CHLRE_10g434600v5 – Ion transport domain-containing protein in Chlamydomonas reinhardtii

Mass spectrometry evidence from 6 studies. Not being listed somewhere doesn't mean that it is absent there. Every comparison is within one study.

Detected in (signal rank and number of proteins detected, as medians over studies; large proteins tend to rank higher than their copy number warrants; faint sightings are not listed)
  cultured cells: no. 3300 of 8300 (2 studies, 2900 to 3700)

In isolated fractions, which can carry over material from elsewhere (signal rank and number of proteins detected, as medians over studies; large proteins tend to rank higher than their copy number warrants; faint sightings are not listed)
  cultured cells, extracellular vesicles: no. 2 of 1400 (1 study)
  cultured cells, cilia: no. 19 of 820 (1 study)
  cilia: no. 130 of 1100 (1 study)

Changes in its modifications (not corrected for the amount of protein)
  S1168 phosphorylation (CHLRE_10g434600v5): PetD ΔN vs wild type — Chlamydomonas reinhardtii cells — 7.4× lower (n=4)